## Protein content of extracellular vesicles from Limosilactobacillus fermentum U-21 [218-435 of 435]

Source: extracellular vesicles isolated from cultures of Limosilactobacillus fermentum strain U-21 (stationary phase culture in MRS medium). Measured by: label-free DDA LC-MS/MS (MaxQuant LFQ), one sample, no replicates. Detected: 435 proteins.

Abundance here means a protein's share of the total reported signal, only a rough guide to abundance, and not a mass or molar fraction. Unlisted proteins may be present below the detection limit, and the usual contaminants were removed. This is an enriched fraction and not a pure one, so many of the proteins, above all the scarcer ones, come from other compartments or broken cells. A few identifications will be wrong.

gene_name	protein	amount (ppm)
E2P74_05185	Maltose epimerase	710
clpX	ATP-dependent Clp protease ATP-binding subunit ClpX	710
asnB	Asparagine synthase (Glutamine-hydrolyzing)	710
C1Y38_07680	Ribokinase	710
I6U31_00970	Alcohol dehydrogenase catalytic domain-containing protein	710
GC247_05170	Sucrose-6-phosphate hydrolase	700
E2P75_08160	Amidase	700
EQG50_05775	Aldose 1-epimerase family protein	690
LACFE_CDS1205	10 kDa chaperonin	690
IV46_GL000965	Glutamine ABC transporter permease component	680
ahpC	Alkyl hydroperoxide reductase C	680
lysS	Lysine--tRNA ligase	680
addA	Helicase-exonuclease AddAB subunit AddA	680
GDZ34_03580	Amidohydrolase family protein	670
rpoE	Probable DNA-directed RNA polymerase subunit delta	670
C1Y38_07345	Aminotransferase class V-fold PLP-dependent enzyme	650
rpmG	50S ribosomal protein L33	640
C1Y38_07720	Amino acid ABC transporter substrate-binding protein	640
C1Y38_08480	PLP-dependent transferase	640
glyS	Glycine--tRNA ligase beta subunit	630
guaA	GMP synthase [glutamine-hydrolyzing]	630
BUW47_04310	Nitroreductase	630
IV46_GL001075	Amino acid ABC superfamily ATP binding cassette transporter substrate binding protein	630
DVR01_06920	Flavocytochrome c	630
fabI	Enoyl-[acyl-carrier-protein] reductase	630
E2P75_05735	Anion permease	620
nusG	Transcription termination/antitermination protein NusG	620
C1Y38_02570	Exonuclease SbcC	620
murF	UDP-N-acetylmuramoyl-tripeptide--D-alanyl-D-alanine ligase	620
LACFE_CDS0335	EMAP domain-containing protein	620
EQG50_00755	MFS transporter	610
C1Y38_09690	Virulence protein	600
surA	Foldase protein PrsA	600
bipA	50S ribosomal subunit assembly factor BipA	600
tsaB	tRNA (Adenosine(37)-N6)-threonylcarbamoyltransferase complex dimerization subunit type 1 TsaB	590
mscL	Large-conductance mechanosensitive channel	590
DBX48_04415	Formate--tetrahydrofolate ligase	580
I6U31_08915	Malonyl CoA-acyl carrier protein transacylase	580
leuS	Leucine--tRNA ligase	580
trpS	Tryptophan--tRNA ligase	580
glyQ	Glycine--tRNA ligase alpha subunit	570
tpiA	Triosephosphate isomerase	560
mntH	Mn(2+) uptake NRAMP transporter MntH	560
pyrH	Uridylate kinase	560
LACFE_CDS1084	Hydrolase	550
C1Y38_00595	NADP-dependent malic enzyme	550
LF130101_1761	Putative transcription regulator	550
coaD	Phosphopantetheine adenylyltransferase	550
GC247_01285	Histidine phosphatase family protein	550
I6U31_03380	Phenylalanine--tRNA ligase subunit beta	540
rpe	Ribulose-phosphate 3-epimerase	540
mreB	Cell shape-determining protein MreB	540
C1Y38_04085	GNAT family N-acetyltransferase	540
DBX48_07590	Uncharacterized protein	540
prfA	Peptide chain release factor 1	530
DVR01_04515	Zinc-ribbon domain-containing protein	530
GJA14_01605	Aminopeptidase	530
LFER_1637	Uncharacterized protein	520
hisS	Histidine--tRNA ligase	520
fabG_3	3-oxoacyl-ACP reductase	520
E2P74_02925	Beta-galactosidase	510
msrB	Peptide-methionine (R)-S-oxide reductase MsrB	510
upp	Uracil phosphoribosyltransferase	510
DBX48_06665	Dipeptidase PepV	500
fucP	L-fucose:H+ symporter permease	490
IV46_GL000795	Hydrolase acyltransferase	490
EQG50_02310	Diacylglycerol kinase	480
asnS	Asparagine--tRNA ligase	470
EQG50_05830	DegV family protein	470
I6U31_01700	Peptidylprolyl isomerase	470
BUW47_10695	Phosphoenolpyruvate carboxykinase	470
BUW47_08890	Alkaline shock protein	460
E2P74_01710	ABC-type amino acid transport system, permease component	460
ftsA	Cell division protein FtsA	450
rbsK	Ribokinase	450
murC	UDP-N-acetylmuramate--L-alanine ligase	450
cysK	Cysteine synthase	440
atpG	ATP synthase gamma chain	440
aspS	Aspartate--tRNA ligase	430
DVR01_01970	Bifunctional oligoribonuclease/PAP phosphatase NrnA	430
C1Y38_06250	Thiol peroxidase	430
pepF	Oligoendopeptidase F	420
pheS	Phenylalanine--tRNA ligase alpha subunit	420
LF25067_01872	YhgE/Pip domain-containing protein	420
BUW47_07790	Iron-sulfur cluster biosynthesis protein	410
nrdF	Ribonucleoside-diphosphate reductase subunit beta	410
prfC	Peptide chain release factor 3	410
I6U31_08345	FAD-dependent oxidoreductase	400
galE3	UDP-glucose 4-epimerase	400
rihA	Pyrimidine-specific ribonucleoside hydrolase RihA	400
BUW47_06180	Xaa-Pro dipeptidyl-peptidase	400
era	GTPase Era	390
frr	Ribosome-recycling factor	390
hslO	33 kDa chaperonin	370
ompR_3	DNA-binding response regulator	370
C1Y38_02905	Phosphoglycerate dehydrogenase	370
murA	UDP-N-acetylglucosamine 1-carboxyvinyltransferase	370
pepT	Peptidase T	370
GC247_07735	ATP-binding cassette domain-containing protein	370
pxpA	5-oxoprolinase subunit A	370
I6U31_00550	Response regulator transcription factor	360
trxB	Thioredoxin reductase	360
GDZ34_09795	Aminotransferase class V-fold PLP-dependent enzyme	360
udk	Uridine kinase	360
LACFE_CDS1153	Cytochrome d ubiquinol oxidase, subunit II	360
sufC	Fe-S cluster assembly ATPase SufC	350
I6U31_04020	NAD(P)H-binding protein	350
LACFE_CDS0963	Nucleoside transporter	350
IV46_GL001348	DNA-entry nuclease	350
E2P74_06385	Transcriptional regulator	350
nusA	Transcription termination/antitermination protein NusA	350
E2P74_04900	Organic hydroperoxide resistance protein	350
infC	Translation initiation factor IF-3	340
I6U31_06000	Aspartate-semialdehyde dehydrogenase	340
grpE	Protein GrpE	340
EQG50_01715	PTS beta-glucoside transporter subunit IIBCA	330
mnmG	tRNA uridine 5-carboxymethylaminomethyl modification enzyme MnmG	330
LACFE_CDS0341	Histidine triad protein	330
GDZ34_08695	Aldo/keto reductase	330
dusB	tRNA-dihydrouridine synthase	320
obgE	GTPase Obg	320
adhE	Aldehyde-alcohol dehydrogenase	320
cmk	Cytidylate kinase	320
fmt	Methionyl-tRNA formyltransferase	320
E2P75_03155	Amino acid racemase	320
IV46_GL001785	Competence protein	310
LACFE_CDS1820	Pyridoxal kinase	310
LF130101_264	NADPH-dependent oxidoreductase	310
pth	Peptidyl-tRNA hydrolase	310
murB	UDP-N-acetylenolpyruvoylglucosamine reductase	310
GC247_03810	Alpha/beta hydrolase fold domain-containing protein	300
rpoD	RNA polymerase sigma factor SigA	290
GDZ34_02625	2-dehydropantoate 2-reductase	290
GC247_07540	Allantoin permease	290
infA	Translation initiation factor IF-1	290
I6U31_05225	LPXTG cell wall anchor domain-containing protein	290
hpt	Hypoxanthine phosphoribosyltransferase	290
E2P74_00165	Transporter substrate-binding domain-containing protein	290
GC247_07555	LytR family transcriptional regulator	280
LACFE_CDS1080	Pur operon repressor	280
prs	Ribose-phosphate pyrophosphokinase	280
GC247_01440	Trypsin-like serine protease	280
murE	UDP-N-acetylmuramyl-tripeptide synthetase	280
E2P74_06785	Amino acid ABC transporter permease	280
thyA	Thymidylate synthase	280
I6U31_01840	VIT family protein	270
cas9	CRISPR-associated endonuclease Cas9	270
IV46_GL001442	Alcohol dehydrogenase	270
I6U31_08185	F0F1 ATP synthase subunit delta	270
I6U31_05345	Pyridoxamine 5-phosphate oxidase family protein	270
rex	Redox-sensing transcriptional repressor Rex	260
ftsY	Signal recognition particle receptor FtsY	260
LACFE_CDS0839	Phospholipid-binding protein	260
map	Type I methionyl aminopeptidase	260
pyrR	Bifunctional protein PyrR	260
LACFE_CDS1555	Uncharacterized protein	260
accC	Biotin carboxylase	260
EQG50_01005	Phosphoesterase	260
rplI	50S ribosomal protein L9	250
cysS	Cysteine--tRNA ligase	250
IV46_GL001495	DegV family EDD domain-containing protein	250
I6U31_00380	Amino acid ABC transporter ATP-binding protein	250
I6U31_05355	PFL family protein	240
EQG50_08925	Dyp-type peroxidase	240
C1Y38_03745	Mannose-6-phosphate isomerase	240
LACFE_CDS1095	Membrane protein	230
IV46_GL000525	Inosine-5-monophosphate dehydrogenase	230
msrA	Peptide methionine sulfoxide reductase MsrA	230
C1Y38_08775	Aminopeptidase	230
GDZ34_02160	Prolyl oligopeptidase family serine peptidase	230
secA	Protein translocase subunit SecA	220
fabZ	3-hydroxyacyl-[acyl-carrier-protein] dehydratase FabZ	220
yhbY	RNA-binding protein	220
DVR01_09880	Nitroreductase family protein	220
xpt	Xanthine phosphoribosyltransferase	220
EQG50_05825	3-phosphoglycerate dehydrogenase	220
GDZ34_02080	MFS transporter	210
I6U31_09850	NAD(P)-dependent oxidoreductase	210
folP	Dihydropteroate synthase	210
gyrA	DNA gyrase subunit A	210
LF130101_1982	Phosphatase	210
GC247_04080	Phage major capsid protein	200
guaD	Guanine deaminase	200
dprA	DNA-protecting protein DprA	200
IV46_GL000098	Cytochrome D ubiquinol oxidase subunit I	200
LACFE_CDS0275	Transcriptional regulator	200
asp3	Alkaline-shock protein	190
GC247_09250	Glutamate--cysteine ligase	190
LACFE_CDS0897	Single-stranded DNA-binding protein	190
murD	UDP-N-acetylmuramoylalanine--D-glutamate ligase	190
E2P74_01545	DUF948 domain-containing protein	190
murG	UDP-N-acetylglucosamine--N-acetylmuramyl-(pentapeptide) pyrophosphoryl-undecaprenol N-acetylglucosamine transferase	190
lepB	Signal peptidase I	180
E2P74_01115	Inositol monophosphatase family protein	180
cshA	DEAD-box ATP-dependent RNA helicase CshA	180
E2P74_09275	PLP-dependent cysteine synthase family protein	180
IV46_GL001130	Gluconate kinase	170
EQG50_05170	1-deoxy-D-xylulose-5-phosphate synthase	170
trmB	tRNA (guanine-N(7)-)-methyltransferase	170
E2P74_00755	Isoprenyl transferase	170
C1Y38_03310	Nicotinate phosphoribosyltransferase	170
GDZ34_05700	DUF4115 domain-containing protein	160
GC247_07275	Alanine racemase	160
trmD	tRNA (guanine-N(1)-)-methyltransferase	160
E2P74_02415	Branched-chain-amino-acid aminotransferase	160
dltD	Protein DltD	160
hflB	ATP-dependent zinc metalloprotease FtsH	160
rnc	Ribonuclease 3	150
I6U31_00720	DUF975 family protein	150
C1Y38_07120	Tyrosine-protein kinase CpsD	140
BUW47_09960	Trehalose operon repressor	130
rluD_3	Pseudouridine synthase	120
gmk	Guanylate kinase	110
LACFE_CDS0285	Uncharacterized protein	100
ruvX	Putative pre-16S rRNA nuclease	95
GDZ34_05705	Insulinase family protein	88
I6U31_09910	NAD(P)H-binding protein	83
GDZ34_06405	RNA-binding protein S1	74